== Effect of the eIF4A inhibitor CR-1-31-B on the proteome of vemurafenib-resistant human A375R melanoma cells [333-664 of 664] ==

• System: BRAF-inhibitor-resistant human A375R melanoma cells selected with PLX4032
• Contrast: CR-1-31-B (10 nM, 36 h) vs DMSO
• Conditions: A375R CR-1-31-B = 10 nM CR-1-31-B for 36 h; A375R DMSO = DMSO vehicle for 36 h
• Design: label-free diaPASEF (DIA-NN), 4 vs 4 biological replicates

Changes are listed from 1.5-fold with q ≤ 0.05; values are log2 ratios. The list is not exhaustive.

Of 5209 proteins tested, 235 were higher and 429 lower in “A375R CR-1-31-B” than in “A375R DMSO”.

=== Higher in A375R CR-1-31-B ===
gene	description	log2 fold change
RBM19	Probable RNA-binding protein 19	+0.7
EEF1A2	Elongation factor 1-alpha 2	+0.7
GPR107	Protein GPR107	+0.7
ABCF2	ATP-binding cassette sub-family F member 2	+0.7
CTTNBP2NL	CTTNBP2 N-terminal-like protein	+0.7
RPLP2	Large ribosomal subunit protein P2	+0.6
RPL10	Ribosomal protein L10	+0.6
DCP1A	mRNA-decapping enzyme 1A	+0.6
LDHA	L-lactate dehydrogenase A chain	+0.6
CCDC86	Coiled-coil domain-containing protein 86	+0.6
NT5DC3	5'-nucleotidase domain-containing protein 3	+0.6
PTPN2	Tyrosine-protein phosphatase non-receptor type 2	+0.6
GPX1	Glutathione peroxidase 1	+0.6
MAT2A	S-adenosylmethionine synthase isoform type-2	+0.6
MTHFD1L	Monofunctional C1-tetrahydrofolate synthase, mitochondrial	+0.6
FARSB	Phenylalanine--tRNA ligase beta subunit	+0.6
AASDHPPT	L-aminoadipate-semialdehyde dehydrogenase-phosphopantetheinyl transferase	+0.6
ALYREF	Aly/REF export factor	+0.6
USP15	Ubiquitin carboxyl-terminal hydrolase 15	+0.6
RPL22	Large ribosomal subunit protein eL22	+0.6
ZNF280C	Zinc finger protein 280C	+0.6
RSL1D1	Ribosomal L1 domain-containing protein 1	+0.6
USP36	Ubiquitin carboxyl-terminal hydrolase 36	+0.6
ESF1	ESF1 homolog	+0.6
TIGAR	Fructose-2,6-bisphosphatase TIGAR	+0.6
PSMG1	Proteasome assembly chaperone 1	+0.6
LRRC57	Leucine-rich repeat-containing protein 57	+0.6
DYNC1LI1	Cytoplasmic dynein 1 light intermediate chain 1	+0.6
SLC35B1	Solute carrier family 35 member B1	+0.6
DDX24	ATP-dependent RNA helicase DDX24	+0.6
RPS12	Small ribosomal subunit protein eS12	+0.6
CIRBP	Cold-inducible RNA-binding protein	+0.6
DDX21	Nucleolar RNA helicase 2	+0.6
CEP97	Centrosomal protein of 97 kDa	+0.6
LYSMD2	LysM and putative peptidoglycan-binding domain-containing protein 2	+0.6
FOSL1	Fos-related antigen 1	+0.6
YBX3	Y-box-binding protein 3	+0.6
PDCD11	Protein RRP5 homolog	+0.6
NEMF	Ribosome quality control complex subunit NEMF	+0.6
CDC37L1	Hsp90 co-chaperone Cdc37-like 1	+0.6
PDLIM4	PDZ and LIM domain protein 4	+0.6
AHCY	Adenosylhomocysteinase	+0.6
S100A10	Protein S100-A10	+0.6
PFKP	ATP-dependent 6-phosphofructokinase, platelet type	+0.6
TMEM128	Transmembrane protein 128	+0.6
NEDD4	E3 ubiquitin-protein ligase NEDD4	+0.6
CCDC137	Coiled-coil domain-containing protein 137	+0.6
RASAL2	Ras GTPase-activating protein nGAP	+0.6
ATXN2L	Ataxin-2-like protein	+0.6
ABL2	Tyrosine-protein kinase ABL2	+0.6
GARS1	Glycine--tRNA ligase	+0.6
RPS5	Small ribosomal subunit protein uS7	+0.6
SNX24	Sorting nexin-24	+0.6
SACS	Sacsin	+0.6
BLM	RecQ-like DNA helicase BLM	+0.6
RPL27A	Large ribosomal subunit protein uL15	+0.6
AP1S2	AP-1 complex subunit sigma-2	+0.6
TNPO1	Transportin-1	+0.6
MTCH2	Mitochondrial carrier homolog 2	+0.6
PITPNB	Phosphatidylinositol transfer protein beta isoform	+0.6
BAIAP2	BAR/IMD domain-containing adapter protein 2	+0.6
RPS6	Small ribosomal subunit protein eS6	+0.6
SLC25A4	ADP/ATP translocase 1	+0.6
RPL23A	Large ribosomal subunit protein uL23	+0.6
ATAD1	Outer mitochondrial transmembrane helix translocase	+0.6
GTPBP4	GTP-binding protein 4	+0.6
ALG1	Chitobiosyldiphosphodolichol beta-mannosyltransferase	+0.6
NEPRO	Nucleolus and neural progenitor protein	+0.6
MAN1B1	Endoplasmic reticulum mannosyl-oligosaccharide 1,2-alpha-mannosidase	+0.6
WDR46	WD repeat-containing protein 46	+0.6
GORAB	RAB6-interacting golgin	+0.6
DNAJC9	DnaJ homolog subfamily C member 9	+0.6
VWA8	von Willebrand factor A domain-containing protein 8	+0.6
SSH1	Protein phosphatase Slingshot homolog 1	+0.6
GPX4	Phospholipid hydroperoxide glutathione peroxidase GPX4	+0.6
TPP2	Tripeptidyl-peptidase 2	+0.6

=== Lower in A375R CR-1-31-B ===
gene	name	log2 fold change
CTSL	Procathepsin L	-0.9
CENPF	Centromere protein F	-0.9
CAT	Catalase	-0.9
RFX5	DNA-binding protein RFX5	-0.8
UHRF2	E3 ubiquitin-protein ligase UHRF2	-0.8
MELK	Maternal embryonic leucine zipper kinase	-0.8
PACSIN3	Protein kinase C and casein kinase substrate in neurons protein 3	-0.8
BRD2	Bromodomain-containing protein 2	-0.8
GPAT4	Glycerol-3-phosphate acyltransferase 4	-0.8
CEBPB	CCAAT/enhancer-binding protein beta	-0.8
RIN1	Ras and Rab interactor 1	-0.8
HECTD1	E3 ubiquitin-protein ligase HECTD1	-0.8
PPT2	Lysosomal thioesterase PPT2	-0.8
ACSL4	Long-chain-fatty-acid--CoA ligase 4	-0.8
AXL	Tyrosine-protein kinase receptor UFO	-0.8
ARMCX3	Armadillo repeat-containing X-linked protein 3	-0.8
CEP41	Centrosomal protein of 41 kDa	-0.8
PSPH	Phosphoserine phosphatase	-0.8
TRMT2A	tRNA (uracil-5-)-methyltransferase homolog A	-0.8
SGSH	N-sulphoglucosamine sulphohydrolase	-0.8
PARP4	Protein mono-ADP-ribosyltransferase PARP4	-0.8
ASB9	Ankyrin repeat and SOCS box protein 9	-0.8
DOCK4	Dedicator of cytokinesis protein 4	-0.8
ITGB8	Integrin beta-8	-0.8
USP9Y	Ubiquitin carboxyl-terminal hydrolase 9Y	-0.8
FLYWCH2	FLYWCH family member 2	-0.8
TTC19	Tetratricopeptide repeat protein 19, mitochondrial	-0.8
RIPOR1	Rho family-interacting cell polarization regulator 1	-0.8
PPIL2	RING-type E3 ubiquitin-protein ligase PPIL2	-0.8
SLC25A32	Solute carrier family 25 member 32	-0.8
ARHGEF12	Rho guanine nucleotide exchange factor 12	-0.8
NLRP2	NACHT, LRR and PYD domains-containing protein 2	-0.8
LIN54	Protein lin-54 homolog	-0.8
ASXL2	Putative Polycomb group protein ASXL2	-0.8
RDH10	Retinol dehydrogenase 10	-0.8
STX16	Syntaxin-16	-0.8
SURF1	Surfeit locus protein 1	-0.8
PCNT	Pericentrin	-0.8
CDC42BPA	Serine/threonine-protein kinase MRCK alpha	-0.8
MAGEB2	Melanoma-associated antigen B2	-0.8
PRR12	Proline-rich protein 12	-0.8
MYO19	Unconventional myosin-XIX	-0.8
B4GAT1	Beta-1,4-glucuronyltransferase 1	-0.8
PAIP1	Polyadenylate-binding protein-interacting protein 1	-0.8
CHMP2A	Charged multivesicular body protein 2a	-0.8
ALKBH5	RNA demethylase ALKBH5	-0.8
TBL1X	F-box-like/WD repeat-containing protein TBL1X	-0.8
ADD3	Gamma-adducin	-0.8
NACC1	Nucleus accumbens-associated protein 1	-0.8
UNC93B1	Protein unc-93 homolog B1	-0.8
APOBEC3F	DNA dC->dU-editing enzyme APOBEC-3F	-0.8
SAMD4B	Protein Smaug homolog 2	-0.8
RPS6KB1	Ribosomal protein S6 kinase beta-1	-0.8
WASH6P	WAS protein family homolog 6	-0.8
MAPKAPK2	MAP kinase-activated protein kinase 2	-0.8
DROSHA	Ribonuclease 3	-0.8
TOP2B	DNA topoisomerase 2-beta	-0.8
ARMC9	LisH domain-containing protein ARMC9	-0.8
NF2	Merlin	-0.8
ISG15	Ubiquitin-like protein ISG15	-0.8
ITGA3	Integrin alpha-3	-0.8
TCF7L2	Transcription factor 7-like 2	-0.8
PRKD3	Serine/threonine-protein kinase D3	-0.8
GCAT	2-amino-3-ketobutyrate coenzyme A ligase, mitochondrial	-0.8
DCBLD2	Discoidin, CUB and LCCL domain-containing protein 2	-0.8
PTK7	Inactive tyrosine-protein kinase 7	-0.8
CSNK1A1	Casein kinase I isoform alpha	-0.8
SIRPA	Tyrosine-protein phosphatase non-receptor type substrate 1	-0.8
DHCR7	7-dehydrocholesterol reductase	-0.8
ITGB3	Integrin beta-3	-0.8
STAT6	Signal transducer and activator of transcription 6	-0.8
ZGPAT	Zinc finger CCCH-type with G patch domain-containing protein	-0.8
TTYH3	Protein tweety homolog 3	-0.8
CEP131	Centrosomal protein of 131 kDa	-0.8
THAP11	THAP domain-containing protein 11	-0.8
TFB1M	Dimethyladenosine transferase 1, mitochondrial	-0.8
ZMYM4	Zinc finger MYM-type protein 4	-0.8
HOMER3	Homer protein homolog 3	-0.8
FAR1	Fatty acyl-CoA reductase 1	-0.8
DYRK1A	Dual specificity tyrosine-phosphorylation-regulated kinase 1A	-0.8
MAGEA4	Melanoma-associated antigen 4	-0.7
COX15	Heme A synthase COX15	-0.7
VSNL1	Visinin-like protein 1	-0.7
HELLS	Lymphoid-specific helicase	-0.7
WAC	WW domain-containing adapter protein with coiled-coil	-0.7
ABCB6	ATP-binding cassette sub-family B member 6	-0.7
PYCR2	Pyrroline-5-carboxylate reductase 2	-0.7
PRKD1	Serine/threonine-protein kinase D1	-0.7
PCBP4	Poly(rC)-binding protein 4	-0.7
SLMAP	Sarcolemmal membrane-associated protein	-0.7
MMUT	Methylmalonyl-CoA mutase, mitochondrial	-0.7
FLOT1	Flotillin-1	-0.7
KCNN4	Intermediate conductance calcium-activated potassium channel protein 4	-0.7
ASCC2	Activating signal cointegrator 1 complex subunit 2	-0.7
POLD4	DNA polymerase delta subunit 4	-0.7
HUWE1	E3 ubiquitin-protein ligase HUWE1	-0.7
UBL7	Ubiquitin-like protein 7	-0.7
UBXN6	UBX domain-containing protein 6	-0.7
ABHD6	Monoacylglycerol lipase ABHD6	-0.7
KATNB1	Katanin p80 WD40 repeat-containing subunit B1	-0.7
RHOT1	Mitochondrial Rho GTPase 1	-0.7
MGAT2	Alpha-1,6-mannosyl-glycoprotein 2-beta-N-acetylglucosaminyltransferase	-0.7
FBXO28	F-box only protein 28	-0.7
GNAQ	Guanine nucleotide-binding protein G(q) subunit alpha	-0.7
RAD54L2	Helicase ARIP4	-0.7
ANKRD50	Ankyrin repeat domain-containing protein 50	-0.7
SCAP	Sterol regulatory element-binding protein cleavage-activating protein	-0.7
PLOD1	Procollagen-lysine,2-oxoglutarate 5-dioxygenase 1	-0.7
H6PD	GDH/6PGL endoplasmic bifunctional protein	-0.7
TASOR	Protein TASOR	-0.7
THBS1	Thrombospondin-1	-0.7
MCRIP1	Mapk-regulated corepressor-interacting protein 1	-0.7
PCIF1	mRNA (2'-O-methyladenosine-N(6)-)-methyltransferase	-0.7
KDM5B	Lysine-specific demethylase 5B	-0.7
ATXN10	Ataxin-10	-0.7
ROCK1	Rho-associated protein kinase 1	-0.7
MIDEAS	Mitotic deacetylase associated SANT domain protein	-0.7
PPP2R5A	Serine/threonine-protein phosphatase 2A 56 kDa regulatory subunit alpha isoform	-0.7
MVK	Mevalonate kinase	-0.7
TRIM27	Zinc finger protein RFP	-0.7
EDEM3	ER degradation-enhancing alpha-mannosidase-like protein 3	-0.7
TCEAL4	Transcription elongation factor A protein-like 4	-0.7
TPP1	Tripeptidyl-peptidase 1	-0.7
PKN2	Serine/threonine-protein kinase N2	-0.7
TIMM23/TIMM23B	Mitochondrial import inner membrane translocase subunit Tim23	-0.7
UBE2H	Ubiquitin-conjugating enzyme E2 H	-0.7
MAP7D1	MAP7 domain-containing protein 1	-0.7
STAT3	Signal transducer and activator of transcription 3	-0.7
SIN3B	Paired amphipathic helix protein Sin3b	-0.7
EPN1	Epsin-1	-0.7
DEPDC7	DEP domain-containing protein 7	-0.7
MED12	Mediator of RNA polymerase II transcription subunit 12	-0.7
FLOT2	Flotillin-2	-0.7
EHD3	EH domain-containing protein 3	-0.7
SNTB1	Beta-1-syntrophin	-0.7
SEC11C	Signal peptidase complex catalytic subunit SEC11C	-0.7
CENPU	Centromere protein U	-0.7
ITGA6	Integrin alpha-6	-0.7
NCOA3	Nuclear receptor coactivator 3	-0.7
GPT2	Alanine aminotransferase 2	-0.7
AKT1	RAC-alpha serine/threonine-protein kinase	-0.7
RPS6KA1	Ribosomal protein S6 kinase alpha-1	-0.7
DYNLRB1	Dynein light chain roadblock-type 1	-0.7
TADA3	Transcriptional adapter 3	-0.7
FBXL20	F-box/LRR-repeat protein 20	-0.7
LAMTOR5	Ragulator complex protein LAMTOR5	-0.7
ATP2B1	Plasma membrane calcium-transporting ATPase 1	-0.7
PARP2	Poly [ADP-ribose] polymerase 2	-0.7
S100A16	Protein S100-A16	-0.7
HSPB1	Heat shock protein beta-1	-0.7
CREBBP	CREB-binding protein	-0.7
AKAP9	A-kinase anchor protein 9	-0.7
PLOD3	Multifunctional procollagen lysine hydroxylase and glycosyltransferase LH3	-0.7
SYDE1	Rho GTPase-activating protein SYDE1	-0.7
SRC	Proto-oncogene tyrosine-protein kinase Src	-0.7
VPS52	Vacuolar protein sorting-associated protein 52 homolog	-0.7
PRXL2A	Peroxiredoxin-like 2A	-0.7
NFRKB	Nuclear factor related to kappa-B-binding protein	-0.7
RPL22L1	Ribosomal protein eL22-like	-0.7
POGK	Pogo transposable element with KRAB domain	-0.7
TTC9C	Tetratricopeptide repeat protein 9C	-0.7
HP1BP3	Heterochromatin protein 1-binding protein 3	-0.7
SPG21	Maspardin	-0.7
IQGAP3	Ras GTPase-activating-like protein IQGAP3	-0.7
ZNF385A	Zinc finger protein 385A	-0.7
PRPF18	Pre-mRNA-splicing factor 18	-0.7
PI4KB	Phosphatidylinositol 4-kinase beta	-0.7
GFM2	Ribosome-releasing factor 2, mitochondrial	-0.7
TRAPPC1	Trafficking protein particle complex subunit 1	-0.7
ZNHIT6	Box C/D snoRNA protein 1	-0.7
TJAP1	Tight junction-associated protein 1	-0.7
KANK1	KN motif and ankyrin repeat domain-containing protein 1	-0.6
SUMO1	Small ubiquitin-related modifier 1	-0.6
ACSF3	Malonate--CoA ligase ACSF3, mitochondrial	-0.6
CASP6	Caspase-6	-0.6
PDE6D	Retinal rod rhodopsin-sensitive cGMP 3',5'-cyclic phosphodiesterase subunit delta	-0.6
LIMD1	LIM domain-containing protein 1	-0.6
ATG101	Autophagy-related protein 101	-0.6
UBE2G1	Ubiquitin-conjugating enzyme E2 G1	-0.6
TRAPPC4	Trafficking protein particle complex subunit 4	-0.6
ARHGAP5	Rho GTPase-activating protein 5	-0.6
KATNAL2	Katanin p60 ATPase-containing subunit A-like 2	-0.6
STXBP1	Syntaxin-binding protein 1	-0.6
GDAP2	Ganglioside-induced differentiation-associated protein 2	-0.6
MAPK14	Mitogen-activated protein kinase 14	-0.6
GBA1	Lysosomal acid glucosylceramidase	-0.6
MUS81	Structure-specific endonuclease subunit MUS81	-0.6
INPPL1	Phosphatidylinositol 3,4,5-trisphosphate 5-phosphatase 2	-0.6
GSDME	Gasdermin-E	-0.6
C2CD5	C2 domain-containing protein 5	-0.6
S100B	Protein S100-B	-0.6
AKAP11	A-kinase anchor protein 11	-0.6
HIF1AN	Hypoxia-inducible factor 1-alpha inhibitor	-0.6
SH3PXD2A	SH3 and PX domain-containing protein 2A	-0.6
ITGAV	Integrin alpha-V	-0.6
SEL1L	Protein sel-1 homolog 1	-0.6
DMAC2	Distal membrane-arm assembly complex protein 2	-0.6
NCOR2	Nuclear receptor corepressor 2	-0.6
VPS16	Vacuolar protein sorting-associated protein 16 homolog	-0.6
MACROD1	ADP-ribose glycohydrolase MACROD1	-0.6
CD74	HLA class II histocompatibility antigen gamma chain	-0.6
CFAP298	Cilia- and flagella-associated protein 298	-0.6
APOBEC3G	DNA dC->dU-editing enzyme APOBEC-3G	-0.6
SUDS3	Sin3 histone deacetylase corepressor complex component SDS3	-0.6
TAOK1	Serine/threonine-protein kinase TAO1	-0.6
MYO9B	Unconventional myosin-IXb	-0.6
MADD	MAP kinase-activating death domain protein	-0.6
IGSF8	Immunoglobulin superfamily member 8	-0.6
HMGN5	High mobility group nucleosome-binding domain-containing protein 5	-0.6
GNB1	Guanine nucleotide-binding protein G(I)/G(S)/G(T) subunit beta-1	-0.6
PNMA8A	Paraneoplastic antigen-like protein 8A	-0.6
TRIP12	E3 ubiquitin-protein ligase TRIP12	-0.6
GOLM2	Protein GOLM2	-0.6
SCRIB	Protein scribble homolog	-0.6
RTF2	Replication termination factor 2	-0.6
HPS5	BLOC-2 complex member HPS5	-0.6
ATF7IP	Activating transcription factor 7-interacting protein 1	-0.6
TSPAN14	Tetraspanin-14	-0.6
MINK1	Misshapen-like kinase 1	-0.6
PLSCR1	Phospholipid scramblase 1	-0.6
MRE11	Double-strand break repair protein MRE11	-0.6
PHKG2	Phosphorylase b kinase gamma catalytic chain, liver/testis isoform	-0.6
ABCD1	ATP-binding cassette sub-family D member 1	-0.6
CD109	CD109 antigen	-0.6
CSK	Tyrosine-protein kinase CSK	-0.6
IRF3	Interferon regulatory factor 3	-0.6
GLT8D1	Glycosyltransferase 8 domain-containing protein 1	-0.6
CTPS2	CTP synthase 2	-0.6
KDM3B	Lysine-specific demethylase 3B	-0.6
ELOB	Elongin-B	-0.6
KIF14	Kinesin-like protein KIF14	-0.6
ARL6IP4	ADP-ribosylation factor-like protein 6-interacting protein 4	-0.6
PYCR1	Pyrroline-5-carboxylate reductase 1, mitochondrial	-0.6
ARL2	ADP-ribosylation factor-like protein 2	-0.6
ARF6	ADP-ribosylation factor 6	-0.6
ASF1A	Histone chaperone ASF1A	-0.6
PNKP	Bifunctional polynucleotide phosphatase/kinase	-0.6
KDM1A	Lysine-specific histone demethylase 1A	-0.6
NFIX	Nuclear factor 1 X-type	-0.6
ZFC3H1	Zinc finger C3H1 domain-containing protein	-0.6
TRHDE	Thyrotropin-releasing hormone-degrading ectoenzyme	-0.6
IFT74	Intraflagellar transport protein 74 homolog	-0.6
GRAMD1B	GRAM domain containing 1B	-0.6
MAGED2	Melanoma-associated antigen D2	-0.6
PIN1	Peptidyl-prolyl cis-trans isomerase NIMA-interacting 1	-0.6
PTPN14	Tyrosine-protein phosphatase non-receptor type 14	-0.6
ATAD2	ATPase family AAA domain-containing protein 2	-0.6
USP9X	Ubiquitin carboxyl-terminal hydrolase 9X	-0.6
NT5DC2	5'-nucleotidase domain-containing protein 2	-0.6
POMP	Proteasome maturation protein	-0.6
SLC6A6	Sodium- and chloride-dependent taurine transporter	-0.6
ECD	Protein ecdysoneless homolog	-0.6
VPS39	Vam6/Vps39-like protein	-0.6
HCFC1	Host cell factor 1	-0.6
DARS2	Aspartate--tRNA ligase, mitochondrial	-0.6
RAB5B	Ras-related protein Rab-5B	-0.6